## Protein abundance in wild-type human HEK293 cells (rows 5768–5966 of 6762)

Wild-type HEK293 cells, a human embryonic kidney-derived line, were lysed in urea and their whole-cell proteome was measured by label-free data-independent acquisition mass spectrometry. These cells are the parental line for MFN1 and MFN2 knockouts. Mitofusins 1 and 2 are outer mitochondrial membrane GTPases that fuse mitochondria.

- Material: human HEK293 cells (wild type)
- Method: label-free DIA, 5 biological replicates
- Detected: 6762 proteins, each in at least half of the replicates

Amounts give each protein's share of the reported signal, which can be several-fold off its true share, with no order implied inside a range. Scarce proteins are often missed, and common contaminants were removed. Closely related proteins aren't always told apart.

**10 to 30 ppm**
- ABAT (4-aminobutyrate aminotransferase, mitochondrial) [P80404]
- ABCA3 (Phospholipid-transporting ATPase ABCA3) [Q99758]
- ABTB3 (Ankyrin repeat- and BTB/POZ domain-containing protein 3) [A6QL63]
- ACSS3 (Acyl-CoA synthetase short-chain family member 3, mitochondrial) [Q9H6R3]
- ADAMTS18 (A disintegrin and metalloproteinase with thrombospondin motifs 18) [Q8TE60]
- ADGRL1 (Adhesion G protein-coupled receptor L1) [O94910]
- AFTPH (Aftiphilin) [Q6ULP2]
- ALAS1 (5-aminolevulinate synthase, non-specific, mitochondrial) [P13196]
- AMDHD2 (N-acetylglucosamine-6-phosphate deacetylase) [Q9Y303]
- AMMECR1 (Nuclear protein AMMECR1) [Q9Y4X0]
- AMOT (Angiomotin) [Q4VCS5]
- AP4M1 (AP-4 complex subunit mu-1) [O00189]
- APOBEC3F (DNA dC->dU-editing enzyme APOBEC-3F) [Q8IUX4]
- ARHGEF26 (Rho guanine nucleotide exchange factor 26) [Q96DR7]
- ASMTL (Probable bifunctional dTTP/UTP pyrophosphatase/methyltransferase protein) [O95671]
- ATG2A (Autophagy-related protein 2 homolog A) [Q2TAZ0]
- ATP13A2 (Polyamine-transporting ATPase 13A2) [Q9NQ11]
- BLTP3A (Bridge-like lipid transfer protein family member 3A) [Q6BDS2]
- BRCA1 (Breast cancer type 1 susceptibility protein) [P38398]
- C7orf25 (UPF0415 protein C7orf25) [Q9BPX7]
- CCDC117 (Coiled-coil domain-containing protein 117) [Q8IWD4]
- CCP110 (Centriolar coiled-coil protein of 110 kDa) [O43303]
- CDAN1 (Codanin-1) [Q8IWY9]
- CDC7 (Cell division cycle 7-related protein kinase) [O00311]
- CENPE (Centromere-associated protein E) [Q02224]
- CENPP (Centromere protein P) [Q6IPU0]
- CEP290 (Centrosomal protein of 290 kDa) [O15078]
- CEP350 (Centrosome-associated protein 350) [Q5VT06]
- CFAP36 (Cilia- and flagella-associated protein 36) [Q96G28]
- CGREF1 (Cell growth regulator with EF hand domain protein 1) [Q99674]
- CLMN (Calmin) [Q96JQ2]
- COMMD5 (COMM domain-containing protein 5) [Q9GZQ3]
- CPNE2 (Copine-2) [Q96FN4]
- CPTP (Ceramide-1-phosphate transfer protein) [Q5TA50]
- CREB5 (Cyclic AMP-responsive element-binding protein 5) [Q02930]
- CRYL1 (Lambda-crystallin homolog) [Q9Y2S2]
- CTIF (CBP80/20-dependent translation initiation factor) [O43310]
- CYP20A1 (Cytochrome P450 20A1) [Q6UW02]
- CYP2S1 (Cytochrome P450 2S1) [Q96SQ9]
- DAPK3 (Death-associated protein kinase 3) [O43293]
- DHRS1 (Dehydrogenase/reductase SDR family member 1) [Q96LJ7]
- DIP2C (Disco-interacting protein 2 homolog C) [Q9Y2E4]
- DIPK2A (Divergent protein kinase domain 2A) [Q8NDZ4]
- DMD (Dystrophin) [P11532]
- DOCK11 (Dedicator of cytokinesis protein 11) [Q5JSL3]
- DOT1L (Histone-lysine N-methyltransferase, H3 lysine-79 specific) [Q8TEK3]
- DPY19L1 (Protein C-mannosyl-transferase DPY19L1) [Q2PZI1]
- DUSP11 (RNA/RNP complex-1-interacting phosphatase) [O75319]
- DYNC2LI1 (Cytoplasmic dynein 2 light intermediate chain 1) [Q8TCX1]
- EEPD1 (Endonuclease/exonuclease/phosphatase family domain-containing protein 1) [Q7L9B9]
- EIF2AK4 (eIF-2-alpha kinase GCN2) [Q9P2K8]
- EMB (Embigin) [Q6PCB8]
- EPB41L1 (Band 4.1-like protein 1) [Q9H4G0]
- EPHX2 (Bifunctional epoxide hydrolase 2) [P34913]
- EPN2 (Epsin-2) [O95208]
- ERCC1 (DNA excision repair protein ERCC-1) [P07992]
- ETNK1 (Ethanolamine kinase 1) [Q9HBU6]
- EXTL2 (Exostosin-like 2) [Q9UBQ6]
- FAM177A1 (Protein FAM177A1) [Q8N128]
- FAM234A (Protein FAM234A) [Q9H0X4]
- FASTKD1 (FAST kinase domain-containing protein 1, mitochondrial) [Q53R41]
- FBXO42 (F-box only protein 42) [Q6P3S6]
- FBXO9 (F-box only protein 9) [Q9UK97]
- FGF2 (Fibroblast growth factor 2) [P09038]
- FOXP1 (Forkhead box protein P1) [Q9H334]
- FRYL (Protein furry homolog-like) [O94915]
- GDAP1 (Ganglioside-induced differentiation-associated protein 1) [Q8TB36]
- GLMP (Glycosylated lysosomal membrane protein) [Q8WWB7]
- GOSR2 (Golgi SNAP receptor complex member 2) [O14653]
- GRB10 (Growth factor receptor-bound protein 10) [Q13322]
- HACE1 (E3 ubiquitin-protein ligase HACE1) [Q8IYU2]
- HAUS3 (HAUS augmin-like complex subunit 3) [Q68CZ6]
- HCFC2 (Host cell factor 2) [Q9Y5Z7]
- HIC2 (Hypermethylated in cancer 2 protein) [Q96JB3]
- HOXC11 (Homeobox protein Hox-C11) [O43248]
- IAH1 (Isoamyl acetate-hydrolyzing esterase 1 homolog) [Q2TAA2]
- IFRD2 (Interferon-related developmental regulator 2) [Q12894]
- IGSF3 (Immunoglobulin superfamily member 3) [O75054]
- ING1 (Inhibitor of growth protein 1) [Q9UK53]
- INIP (SOSS complex subunit C) [Q9NRY2]
- ITFG2 (KICSTOR complex protein ITFG2) [Q969R8]
- ITPKC (Inositol-trisphosphate 3-kinase C) [Q96DU7]
- ITSN2 (Intersectin-2) [Q9NZM3]
- JCAD (Junctional cadherin 5-associated protein) [Q9P266]
- JMJD1C (Probable JmjC domain-containing histone demethylation protein 2C) [Q15652]
- JMY (Junction-mediating and -regulatory protein) [Q8N9B5]
- JUND (Transcription factor JunD) [P17535]
- KBTBD7 (Kelch repeat and BTB domain-containing protein 7) [Q8WVZ9]
- KCTD3 (BTB/POZ domain-containing protein KCTD3) [Q9Y597]
- KIF15 (Kinesin-like protein KIF15) [Q9NS87]
- KIF5A (Kinesin heavy chain isoform 5A) [Q12840]
- KMT2C (Histone-lysine N-methyltransferase 2C) [Q8NEZ4]
- LARP6 (La-related protein 6) [Q9BRS8]
- LONRF2 (LON peptidase N-terminal domain and RING finger protein 2) [Q1L5Z9]
- LPCAT4 (Lysophospholipid acyltransferase LPCAT4) [Q643R3]
- LRP2 (Low-density lipoprotein receptor-related protein 2) [P98164]
- LRRFIP2 (Leucine-rich repeat flightless-interacting protein 2) [Q9Y608]
- LZTR1 (Leucine-zipper-like transcriptional regulator 1) [Q8N653]
- LZTS2 (Leucine zipper putative tumor suppressor 2) [Q9BRK4]
- MAGI1 (Membrane-associated guanylate kinase, WW and PDZ domain-containing protein 1) [Q96QZ7]
- MAGI3 (Membrane-associated guanylate kinase, WW and PDZ domain-containing protein 3) [Q5TCQ9]
- MARK1 (Serine/threonine-protein kinase MARK1) [Q9P0L2]
- MB21D2 (Nucleotidyltransferase MB21D2) [Q8IYB1]
- MED28 (Mediator of RNA polymerase II transcription subunit 28) [Q9H204]
- MEX3C (RNA-binding E3 ubiquitin-protein ligase MEX3C) [Q5U5Q3]
- Mgu (Uroporphyrinogen-III synthase) [P10746]
- MICB (MHC class I polypeptide-related sequence B) [Q29980]
- MTRF1 (Peptide chain release factor 1, mitochondrial) [O75570]
- MYD88 (Myeloid differentiation primary response protein MyD88) [Q99836]
- MYSM1 (Deubiquitinase MYSM1) [Q5VVJ2]
- NDRG2 (Protein NDRG2) [Q9UN36]
- NFATC1 (Nuclear factor of activated T-cells, cytoplasmic 1) [O95644]
- NR3C1 (Glucocorticoid receptor) [P04150]
- NUDT8 (Mitochondrial coenzyme A diphosphatase NUDT8) [Q8WV74]
- ODF2 (Outer dense fiber protein 2) [Q5BJF6]
- OSBPL10 (Oxysterol-binding protein-related protein 10) [Q9BXB5]
- OTUD7B (OTU domain-containing protein 7B) [Q6GQQ9]
- PAAT (ATPase PAAT) [Q9H8K7]
- PAPOLG (Poly(A) polymerase gamma) [Q9BWT3]
- PDP2 ([Pyruvate dehydrogenase [acetyl-transferring]]-phosphatase 2, mitochondrial) [Q9P2J9]
- PIK3R1 (Phosphatidylinositol 3-kinase regulatory subunit alpha) [P27986]
- PIP4K2B (Phosphatidylinositol 5-phosphate 4-kinase type-2 beta) [P78356]
- PIP4P1 (Type 1 phosphatidylinositol 4,5-bisphosphate 4-phosphatase) [Q86T03]
- POMT1 (Protein O-mannosyl-transferase 1) [Q9Y6A1]
- PPP1R3D (Protein phosphatase 1 regulatory subunit 3D) [O95685]
- PRKACB (cAMP-dependent protein kinase catalytic subunit beta) [P22694]
- PTPN14 (Tyrosine-protein phosphatase non-receptor type 14) [Q15678]
- PUDP (Pseudouridine-5'-phosphatase) [Q08623]
- R3HDM2 (R3H domain-containing protein 2) [Q9Y2K5]
- RAD54B (DNA repair and recombination protein RAD54B) [Q9Y620]
- RALGAPA2 (Ral GTPase-activating protein subunit alpha-2) [Q2PPJ7]
- RANBP6 (Ran-binding protein 6) [O60518]
- RASEF (Ras and EF-hand domain-containing protein) [Q8IZ41]
- RBM20 (RNA-binding protein 20) [Q5T481]
- RNF14 (E3 ubiquitin-protein ligase RNF14) [Q9UBS8]
- RNF34 (E3 ubiquitin-protein ligase RNF34) [Q969K3]
- RNPC3 (RNA-binding region-containing protein 3) [Q96LT9]
- SCRN2 (Secernin-2) [Q96FV2]
- SEC11C (Signal peptidase complex catalytic subunit SEC11C) [Q9BY50]
- SERINC1 (Serine incorporator 1) [Q9NRX5]
- SETMAR (Histone-lysine N-methyltransferase SETMAR) [Q53H47]
- SH2B1 (SH2B adapter protein 1) [Q9NRF2]
- SH3GL3 (Endophilin-A3) [Q99963]
- SIPA1 (Signal-induced proliferation-associated protein 1) [Q96FS4]
- SLC25A32 (Solute carrier family 25 member 32) [Q9H2D1]
- SLC2A13 (Proton myo-inositol cotransporter) [Q96QE2]
- SMG6 (Telomerase-binding protein EST1A) [Q86US8]
- SNAP47 (Synaptosomal-associated protein 47) [Q5SQN1]
- SNAPC2 (snRNA-activating protein complex subunit 2) [Q13487]
- SNAPC4 (snRNA-activating protein complex subunit 4) [Q5SXM2]
- SOS1 (Son of sevenless homolog 1) [Q07889]
- SP2 (Transcription factor Sp2) [Q02086]
- SQLE (Squalene monooxygenase) [Q14534]
- STK11 (Serine/threonine-protein kinase STK11) [Q15831]
- STK35 (Serine/threonine-protein kinase 35) [Q8TDR2]
- SYNJ1 (Synaptojanin-1) [O43426]
- TAF1 (Transcription initiation factor TFIID subunit 1) [P21675]
- TBC1D2B (TBC1 domain family member 2B) [Q9UPU7]
- TDRP (Testis development-related protein) [Q86YL5]
- TEFM (Transcription elongation factor, mitochondrial) [Q96QE5]
- TGOLN2 (Trans-Golgi network integral membrane protein 2) [O43493]
- TLCD3A (TLC domain-containing protein 3A) [Q8TBR7]
- TMEM63A (Mechanosensitive cation channel TMEM63A) [O94886]
- TMEM63B (Mechanosensitive cation channel TMEM63B) [Q5T3F8]
- TMEM87A (Transmembrane protein 87A) [Q8NBN3]
- TMT1B (Thiol S-methyltransferase TMT1B) [Q6UX53]
- TNRC18 (Trinucleotide repeat-containing gene 18 protein) [O15417]
- TRAM1 (Translocating chain-associated membrane protein 1) [Q15629]
- TRPT1 (tRNA 2'-phosphotransferase 1) [Q86TN4]
- TRUB2 (Pseudouridylate synthase TRUB2, mitochondrial) [O95900]
- TSEN2 (tRNA-splicing endonuclease subunit Sen2) [Q8NCE0]
- TSR3 (18S rRNA aminocarboxypropyltransferase) [Q9UJK0]
- TTC17 (Tetratricopeptide repeat protein 17) [Q96AE7]
- TUT1 (Speckle targeted PIP5K1A-regulated poly(A) polymerase) [Q9H6E5]
- TXNL4B (Thioredoxin-like protein 4B) [Q9NX01]
- UBXN8 (UBX domain-containing protein 8) [O00124]
- UHRF2 (E3 ubiquitin-protein ligase UHRF2) [Q96PU4]
- UNC13B (Protein unc-13 homolog B) [O14795]
- USP20 (Ubiquitin carboxyl-terminal hydrolase 20) [Q9Y2K6]
- USP42 (Ubiquitin carboxyl-terminal hydrolase 42) [Q9H9J4]
- UST (Uronyl 2-sulfotransferase) [Q9Y2C2]
- VAMP4 (Vesicle-associated membrane protein 4) [O75379]
- VAV2 (Guanine nucleotide exchange factor VAV2) [P52735]
- VRK2 (Serine/threonine-protein kinase VRK2) [Q86Y07]
- WDR59 (GATOR2 complex protein WDR59) [Q6PJI9]
- WWOX (WW domain-containing oxidoreductase) [Q9NZC7]
- XPA (DNA repair protein complementing XP-A cells) [P23025]
- XPO6 (Exportin-6) [Q96QU8]
- YBEY (Endoribonuclease YbeY) [P58557]
- ZC3H8 (Zinc finger CCCH domain-containing protein 8) [Q8N5P1]
- ZEB2 (Zinc finger E-box-binding homeobox 2) [O60315]
- ZFP64 (Zinc finger protein 64) [Q9NTW7]
- ZNF335 (Zinc finger protein 335) [Q9H4Z2]
- ZNF462 (Zinc finger protein 462) [Q96JM2]
- ZNF48 (Zinc finger protein 48) [Q96MX3]
- ZNF516 (Zinc finger protein 516) [Q92618]
- ZNF536 (Zinc finger protein 536) [O15090]
- ZNF845 (Zinc finger protein 845) [Q96IR2]
- ZYG11B (Protein zyg-11 homolog B) [Q9C0D3]